4-Hydroxymethylimidazole

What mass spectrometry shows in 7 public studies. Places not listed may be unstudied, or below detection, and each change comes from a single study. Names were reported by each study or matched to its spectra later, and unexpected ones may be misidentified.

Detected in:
- cecal contents (Mus musculus)  2 studies
- cecal contents (Mesocricetus auratus)  1 study
- feces (Mus musculus with Bacteroides acidifaciens)  1 study
- feces (Mus musculus with Clostridia)  1 study
- feces (Mus musculus)  1 study
- cecum (Mus musculus with microbial community)  1 study
- cecal contents (microbial community with Mus musculus)  1 study
- feces (microbial community with Mus musculus)  1 study

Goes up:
- feces of germ-free C57BL/6 mice | Clostridia consortium colonization vs germ-free | quantified only in Clostridia (n=4)